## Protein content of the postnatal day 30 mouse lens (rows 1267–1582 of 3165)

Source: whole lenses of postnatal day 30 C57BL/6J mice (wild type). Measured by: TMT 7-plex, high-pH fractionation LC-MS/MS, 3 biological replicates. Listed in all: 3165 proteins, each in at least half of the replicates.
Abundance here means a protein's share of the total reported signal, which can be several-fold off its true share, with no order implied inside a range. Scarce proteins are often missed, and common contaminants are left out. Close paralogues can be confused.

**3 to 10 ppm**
gene	name
Aak1	AP2-associated protein kinase 1
Abcf2	ATP-binding cassette sub-family F member 2
Abhd4	(Lyso)-N-acylphosphatidylethanolamine lipase
Ablim1	Actin-binding LIM protein 1
Acaa1a	3-ketoacyl-CoA thiolase A, peroxisomal
Acad9	Complex I assembly factor ACAD9, mitochondrial
Acads	Short-chain specific acyl-CoA dehydrogenase, mitochondrial
Actl6a	Actin-like protein 6A
Acy1	Aminoacylase-1
Adam10	Disintegrin and metalloproteinase domain-containing protein 10
Adss2	Adenylosuccinate synthetase isozyme 2
Agfg1	Arf-GAP domain and FG repeat-containing protein 1
Ahsg	Alpha-2-HS-glycoprotein
Aip	AH receptor-interacting protein
Akr1e2	1,5-anhydro-D-fructose reductase
Akt1	RAC-alpha serine/threonine-protein kinase
Akt3/Akt1	RAC-gamma serine/threonine-protein kinase
Alad	Delta-aminolevulinic acid dehydratase
Aldh3a1	Aldehyde dehydrogenase, dimeric NADP-preferring
Aldh4a1	Delta-1-pyrroline-5-carboxylate dehydrogenase, mitochondrial
Amt	Aminomethyltransferase, mitochondrial
Ap1s1	AP-1 complex subunit sigma-1A
Ap3b1	AP-3 complex subunit beta-1
Apoa4	Apolipoprotein A-IV
Apool	MICOS complex subunit Mic27
Arfgap1	ADP-ribosylation factor GTPase-activating protein 1
Arpc1b	Actin-related protein 2/3 complex subunit 1B
Asns	Asparagine synthetase [glutamine-hydrolyzing]
Aspscr1	Tether containing UBX domain for GLUT4
Asrgl1	Isoaspartyl peptidase/L-asparaginase
Atp5if1	ATPase inhibitor, mitochondrial
Atp5mg	ATP synthase F(0) complex subunit g, mitochondrial
Atp6v1f	V-type proton ATPase subunit F
Atxn2/Atxn2l	Ataxin-2
Atxn2l	Ataxin-2-like protein
Bag5	BAG family molecular chaperone regulator 5
Bclaf1	Bcl-2-associated transcription factor 1
Birc6	Dual E2 ubiquitin-conjugating enzyme/E3 ubiquitin-protein ligase BIRC6
Birc7	Baculoviral IAP repeat-containing protein 7
Brk1	Protein BRICK1
Bub3	Mitotic checkpoint protein BUB3
C1qbp	Complement component 1 Q subcomponent-binding protein, mitochondrial
Carm1	Histone-arginine methyltransferase CARM1
Cast	Calpastatin
Cbx5	Chromobox protein homolog 5
Ccdc124	Coiled-coil domain-containing protein 124
Ccs	Copper chaperone for superoxide dismutase
Cd2ap	CD2-associated protein
Cd44	CD44 antigen
Chmp2a	Charged multivesicular body protein 2a
Chmp5	Charged multivesicular body protein 5
Ciapin1	Anamorsin
Cisd1	CDGSH iron-sulfur domain-containing protein 1
Clasp2	CLIP-associating protein 2
Clic5	Chloride intracellular channel protein 5
Clpp	ATP-dependent Clp protease proteolytic subunit, mitochondrial
Coasy	Bifunctional coenzyme A synthase
Commd3	COMM domain-containing protein 3
Copz1	Coatomer subunit zeta-1
Cox5a	Cytochrome c oxidase subunit 5A, mitochondrial
Cp	Ceruloplasmin
Csad	Cysteine sulfinic acid decarboxylase
Csk	Tyrosine-protein kinase CSK
Csnk2a2	Casein kinase II subunit alpha'
Csnk2b	Casein kinase II subunit beta
Cstb	Cystatin-B
Ctnnd2	Catenin delta-2
Ctps2	CTP synthase 2
Cyc1	Cytochrome c1, heme protein, mitochondrial
Cyfip2	Cytoplasmic FMR1-interacting protein 2
Cyp51a1	Lanosterol 14-alpha demethylase
Dad1	Dolichyl-diphosphooligosaccharide--protein glycosyltransferase subunit DAD1
Dcps	m7GpppX diphosphatase
Dctn4	Dynactin subunit 4
Dcun1d1	DCN1-like protein 1
Ddx21	Nucleolar RNA helicase 2
Ddx46	Probable ATP-dependent RNA helicase DDX46
Decr1	2,4-dienoyl-CoA reductase [(3E)-enoyl-CoA-producing], mitochondrial
Dhrs1	Dehydrogenase/reductase SDR family member 1
Dip2b	Disco-interacting protein 2 homolog B
Dkk3	Dickkopf-related protein 3
Dlat	Dihydrolipoyllysine-residue acetyltransferase component of pyruvate dehydrogenase complex, mitochondrial
Dnajc3	DnaJ homolog subfamily C member 3
Dpysl3	Dihydropyrimidinase-related protein 3
Dtd1	D-aminoacyl-tRNA deacylase 1
Dtd2	D-aminoacyl-tRNA deacylase 2
Dync1i1	Cytoplasmic dynein 1 intermediate chain 1
Dynlrb1	Dynein light chain roadblock-type 1
Eif2b2	Translation initiation factor eIF2B subunit beta
Eif2b5	Translation initiation factor eIF2B subunit epsilon
Eif6	Eukaryotic translation initiation factor 6
Elp3	Elongator complex protein 3
Enah	Protein enabled homolog
Eno2	Gamma-enolase
Epdr1	Mammalian ependymin-related protein 1
Eps15	Epidermal growth factor receptor substrate 15
Eps15l1	Epidermal growth factor receptor substrate 15-like 1
Erlin2	Erlin-2
Erp44	Endoplasmic reticulum resident protein 44
Etfdh	Electron transfer flavoprotein-ubiquinone oxidoreductase, mitochondrial
Ewsr1	RNA-binding protein EWS
Faf2	FAS-associated factor 2
Fbl	rRNA 2'-O-methyltransferase fibrillarin
Fermt2	Fermitin family homolog 2
Fis1	Mitochondrial fission 1 protein
Fkbp10	Peptidyl-prolyl cis-trans isomerase FKBP10
Fkbp1a	Peptidyl-prolyl cis-trans isomerase FKBP1A
Flnc	Filamin-C
Flot2	Flotillin-2
Gaa	Lysosomal alpha-glucosidase
Gabarapl2/Gabarapl1	Gamma-aminobutyric acid receptor-associated protein-like 2
Gja3	Gap junction alpha-3 protein
Gldc	Glycine dehydrogenase (decarboxylating), mitochondrial
Gng2	Guanine nucleotide-binding protein G(I)/G(S)/G(O) subunit gamma-2
Grpel1	GrpE protein homolog 1, mitochondrial
Gsk3a/Gsk3b	Glycogen synthase kinase-3 alpha
Gstm7	Glutathione S-transferase Mu 7
Gsto1	Glutathione S-transferase omega-1
Gstz1	Maleylacetoacetate isomerase
H2ax	Histone H2AX
H2az1	Histone H2A.Z
Hcfc1	Host cell factor 1
Hgs	Hepatocyte growth factor-regulated tyrosine kinase substrate
Hibch	3-hydroxyisobutyryl-CoA hydrolase, mitochondrial
Hk1	Hexokinase-1
Hlcs	Biotin--protein ligase
Hm13	Signal peptide peptidase
Hmgn1	Non-histone chromosomal protein HMG-14
Hmox2	Heme oxygenase 2
Hnrnpll	Heterogeneous nuclear ribonucleoprotein L-like
Hnrnpul2	Heterogeneous nuclear ribonucleoprotein U-like protein 2
Hsbp1	Heat shock factor-binding protein 1
Hspbp1	Hsp70-binding protein 1
Htatsf1	17S U2 SnRNP complex component HTATSF1
Ilk	Scaffold protein ILK
Iqsec1	IQ motif and SEC7 domain-containing protein 1
Itgav	Integrin alpha-V
Kctd12	BTB/POZ domain-containing protein KCTD12
Khdrbs1	KH domain-containing, RNA-binding, signal transduction-associated protein 1
Lamb1	Laminin subunit beta-1
Lamc1	Laminin subunit gamma-1
Lancl1	Glutathione S-transferase LANCL1
Larp1	La-related protein 1
Larp4	La-related protein 4
Lgmn	Legumain
Lin7c/Lin7a	Protein lin-7 homolog C
Lman2	Vesicular integral-membrane protein VIP36
Lonp1	Lon protease homolog, mitochondrial
Lsamp	Limbic system-associated membrane protein
Lsm6	U6 snRNA-associated Sm-like protein LSm6
Lsm7	U6 snRNA-associated Sm-like protein LSm7
Lypla1	Acyl-protein thioesterase 1
Lypla2	Acyl-protein thioesterase 2
Magoh	Protein mago nashi homolog
Manf	Mesencephalic astrocyte-derived neurotrophic factor
Map1s	Microtubule-associated protein 1S
Map2k3/Map2k6	Dual specificity mitogen-activated protein kinase kinase 3
Map6	Microtubule-associated protein 6
Mapre2	Microtubule-associated protein RP/EB family member 2
Mcm4	DNA replication licensing factor MCM4
Mcm5	DNA replication licensing factor MCM5
Mcm7	DNA replication licensing factor MCM7
Me2	NAD-dependent malic enzyme, mitochondrial
Mesd	LRP chaperone MESD
Mlec	Malectin
Mri1	Methylthioribose-1-phosphate isomerase
Msh2	DNA mismatch repair protein Msh2
Mtarc2	Mitochondrial amidoxime reducing component 2
Mtco2	Cytochrome c oxidase subunit 2
Mtmr9	Myotubularin-related protein 9
Mydgf	Myeloid-derived growth factor
Myef2	Myelin expression factor 2
Naa10	N-alpha-acetyltransferase 10
Nae1	NEDD8-activating enzyme E1 regulatory subunit
Napg	Gamma-soluble NSF attachment protein
Naxd	ATP-dependent (S)-NAD(P)H-hydrate dehydratase
Ndufs1	NADH-ubiquinone oxidoreductase 75 kDa subunit, mitochondrial
Ndufv1	NADH dehydrogenase [ubiquinone] flavoprotein 1, mitochondrial
Necap2	Adaptin ear-binding coat-associated protein 2
Nop56	Nucleolar protein 56
Nploc4	Nuclear protein localization protein 4 homolog
Nub1	NEDD8 ultimate buster 1
Nudt21	Cleavage and polyadenylation specificity factor subunit 5
Nudt3	Diphosphoinositol polyphosphate phosphohydrolase 1
Nudt5	ADP-sugar pyrophosphatase
Nup98	Nuclear pore complex protein Nup98-Nup96
Ogt	UDP-N-acetylglucosamine--peptide N-acetylglucosaminyltransferase 110 kDa subunit
Optn	Optineurin
Ostf1	Osteoclast-stimulating factor 1
Oxsr1/Stk39	Serine/threonine-protein kinase OSR1
Paip1	Polyadenylate-binding protein-interacting protein 1
Palld	Palladin
Pals2	Protein PALS2
Parva	Alpha-parvin
Pcbd2	Pterin-4-alpha-carbinolamine dehydratase 2
Pcnp	PEST proteolytic signal-containing nuclear protein
Pdcd4	Programmed cell death protein 4
Pdlim5	PDZ and LIM domain protein 5
Pdxdc1	Pyridoxal-dependent decarboxylase domain-containing protein 1
Pex19	Peroxisomal biogenesis factor 19
Pfkm/Pfkl	ATP-dependent 6-phosphofructokinase, muscle type
Pgm3	Phosphoacetylglucosamine mutase
Pgrmc2	Membrane-associated progesterone receptor component 2
Pip5kl1	Phosphatidylinositol 4-phosphate 5-kinase-like protein 1
Pls3	Plastin-3
Pmpcb/Uqcrc1	Mitochondrial-processing peptidase subunit beta
Pmvk	Phosphomevalonate kinase
Pnp	Purine nucleoside phosphorylase
Ppcs	Phosphopantothenate--cysteine ligase
Ppil1	Peptidyl-prolyl cis-trans isomerase-like 1
Ppm1g	Protein phosphatase 1G
Ppp2ca	Serine/threonine-protein phosphatase 2A catalytic subunit alpha isoform
Ppp2r2c/Ppp2r2a	Serine/threonine-protein phosphatase 2A 55 kDa regulatory subunit B gamma isoform
Ppp3r1	Calcineurin subunit B type 1
Prelid1	PRELI domain-containing protein 1, mitochondrial
Prkca/Prkcd	Protein kinase C alpha type
Prmt3	Protein arginine N-methyltransferase 3
Prorsd1	Prolyl-tRNA synthetase associated domain-containing protein 1
Prpf6/Eif5b	Pre-mRNA-processing factor 6
Ptgr2	Prostaglandin reductase 2
Ptma	Prothymosin alpha
Ptpra	Receptor-type tyrosine-protein phosphatase alpha
Rab21	Ras-related protein Rab-21
Rai14	Ankycorbin
Raly	RNA-binding protein Raly
Rbm14	RNA-binding protein 14
Rbm25	RNA-binding protein 25
Rbm3	RNA-binding protein 3
Reep5	Receptor expression-enhancing protein 5
Rheb	GTP-binding protein Rheb
Ric8a	Chaperone Ric-8A
Rpe/Usp9x	Ribulose-phosphate 3-epimerase
Rps29	Small ribosomal subunit protein uS14
Rragc	Ras-related GTP-binding protein C
Rras/Rras2	Ras-related protein R-Ras
Sacm1l	Phosphatidylinositol-3-phosphatase SAC1
Safb	Scaffold attachment factor B1
Sarnp	SAP domain-containing ribonucleoprotein
Sart3	Spliceosome associated factor 3, U4/U6 recycling protein
Sccpdh	Saccharopine dehydrogenase-like oxidoreductase
Scfd1	Sec1 family domain-containing protein 1
Scrn2	Secernin-2
Sdk2	Protein sidekick-2
Selenbp1	Methanethiol oxidase
Selenow	Selenoprotein W
Serpinb6	Serpin B6
Setd3	Actin-histidine N-methyltransferase
Setd7	Histone-lysine N-methyltransferase SETD7
Sf3a3	Splicing factor 3A subunit 3
Sfxn1	Sideroflexin-1
Sh3glb2	Endophilin-B2
Sipa1l3	Signal-induced proliferation-associated 1-like protein 3
Skic8	Superkiller complex protein 8
Skt	Sickle tail protein
Smap1	Stromal membrane-associated protein 1
Smarce1	SWI/SNF-related matrix-associated actin-dependent regulator of chromatin subfamily E member 1
Smu1	WD40 repeat-containing protein SMU1
Snrpa1	U2 small nuclear ribonucleoprotein A'
Snrpd1	Small nuclear ribonucleoprotein Sm D1
Snrpd3	Small nuclear ribonucleoprotein Sm D3
Sord	Sorbitol dehydrogenase
Sra1	Steroid receptor RNA activator 1
Srp14	Signal recognition particle 14 kDa protein
Srp68	Signal recognition particle subunit SRP68
Srp9	Signal recognition particle 9 kDa protein
Srsf4/Srsf6/Srsf5	Serine/arginine-rich splicing factor 4
Stag2	Cohesin subunit SA-2
Stat5b	Signal transducer and activator of transcription 5B
Stk26/Stk24	Serine/threonine-protein kinase 26
Strip1	Striatin-interacting protein 1
Stt3b	Dolichyl-diphosphooligosaccharide--protein glycosyltransferase subunit STT3B
Suclg2	Succinate--CoA ligase [GDP-forming] subunit beta, mitochondrial
Tbc1d15	TBC1 domain family member 15
Thumpd1	THUMP domain-containing protein 1
Thumpd3	tRNA (guanine(6)-N(2))-methyltransferase THUMP3
Tia1/Tial1	Cytotoxic granule associated RNA binding protein TIA1
Timm13	Mitochondrial import inner membrane translocase subunit Tim13
Tm9sf4	Transmembrane 9 superfamily member 4
Tmed9/Tmed4	Transmembrane emp24 domain-containing protein 9
Tmx2	Thioredoxin-related transmembrane protein 2
Tmx3	Protein disulfide-isomerase TMX3
Tnfaip8	Tumor necrosis factor alpha-induced protein 8
Tnpo3	Transportin-3
Tnrc6b	Trinucleotide repeat-containing gene 6B protein
Tp53bp1	TP53-binding protein 1
Tpmt	Thiopurine S-methyltransferase
Tra2b	Transformer-2 protein homolog beta
Trip12	E3 ubiquitin-protein ligase TRIP12
Tsg101	Tumor susceptibility gene 101 protein
Ttc1	Tetratricopeptide repeat protein 1
Txndc17	Thioredoxin domain-containing protein 17
U2surp	U2 snRNP-associated SURP motif-containing protein
Uba5	Ubiquitin-like modifier-activating enzyme 5
Ubap2l	Ubiquitin-associated protein 2-like
Ube2h	Ubiquitin-conjugating enzyme E2 H
Ube2i	SUMO-conjugating enzyme UBC9
Ube3a	Ubiquitin-protein ligase E3A
Ubl4a	Ubiquitin-like protein 4A
Ubl5	Ubiquitin-like protein 5
Ubqln4/Ubqln1/Ubqln2	Ubiquilin-4
Ubxn4	UBX domain-containing protein 4
Uchl5	Ubiquitin carboxyl-terminal hydrolase isozyme L5
Ufl1	E3 UFM1-protein ligase 1
Uqcrq	Cytochrome b-c1 complex subunit 8
Urod	Uroporphyrinogen decarboxylase
Vdac3	Non-selective voltage-gated ion channel VDAC3
Washc2	WASH complex subunit 2
Wdr26	WD repeat-containing protein 26
Wdr77	Methylosome protein WDR77
Wdr82	WD repeat-containing protein 82
Wipi2	WD repeat domain phosphoinositide-interacting protein 2
Xpo5	Exportin-5
Ybx1	Y-box-binding protein 1
Zc3h15	Zinc finger CCCH domain-containing protein 15
Znf185	Zinc finger protein 185
Zwint	Outer kinetochore KNL1 complex subunit ZWINT